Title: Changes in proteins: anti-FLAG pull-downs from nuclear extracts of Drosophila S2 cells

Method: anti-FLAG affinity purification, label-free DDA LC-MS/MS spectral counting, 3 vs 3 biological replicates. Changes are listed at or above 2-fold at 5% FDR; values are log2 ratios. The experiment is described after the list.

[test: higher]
- l(3)mbt (Tumor-supressor protein) [O76931]	+2.2

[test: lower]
- Polr2A (DNA-directed RNA polymerase II subunit RPB1) [P04052]	-4.4
- IntS9 (Integrator complex subunit 9) [Q95TS5]	-3.5
- IntS11 (Integrator complex subunit 11) [Q9VAH9]	-3.2
- IntS4 (Integrator complex subunit 4) [Q9W3E1]	-2.6
- IntS6 (Integrator complex subunit 6) [Q9W485]	-2.5
- CG5181 (SOSS complex subunit B homolog) [Q9VM17]	-2.2
- IntS8 (Integrator complex subunit 8) [A1ZAK1]	-2.2
- IntS1 (Integrator complex subunit 1) [Q9W1C5]	-2.2
- IntS2 (Integrator complex subunit 2) [Q9VX31]	-2.1
- IntS3 (Integrator complex subunit 3) [Q7PLS8]	-2.1
- IntS15 (Integrator complex subunit 15) [Q9VPF9]	-2.0
- defl (Integrator complex subunit 7) [Q9VT41]	-1.9
- omd (Integrator complex subunit 5) [Q9VFS6]	-1.7
- Brr2 (U5 small nuclear ribonucleoprotein 200 kDa helicase) [Q9VUV9]	-1.5
- Pp2A-29B (Protein phosphatase PP2A regulatory subunit A) [H5V8B8]	-1.4
- Hsp27 (Heat shock protein 27) [P02518]	-1.1

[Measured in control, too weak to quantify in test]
- clone 2.45 (Large proline-rich protein BAG6) [B7Z0D3]	3/3 replicates

The comparison: Family 1 mutant FLAG-dIntS13 pull-down vs wild-type FLAG-dIntS13 pull-down. Recessive C-terminal mutations in human INTS13 cause a developmental ciliopathy. The equivalent change from one affected family was introduced into the fly orthologue IntS13 (Asunder). This mutant was expressed as a copper-inducible FLAG-tagged protein in S2 cells, alongside wild-type FLAG-IntS13. Anti-FLAG purifications from nuclear extracts of the two lines were compared to see which Integrator partners the mutant fails to hold.

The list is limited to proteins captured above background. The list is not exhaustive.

Most Integrator subunits and RNA polymerase II subunit RPB1 are recovered less with the mutant bait, even though the bait itself is captured about as well as wild type. The cleavage-module subunits IntS4, IntS9 and IntS11 are among the strongest losses. IntS10 and IntS14 are not among the reduced proteins, consistent with this pair binding IntS13 somewhat independently of the rest of the complex.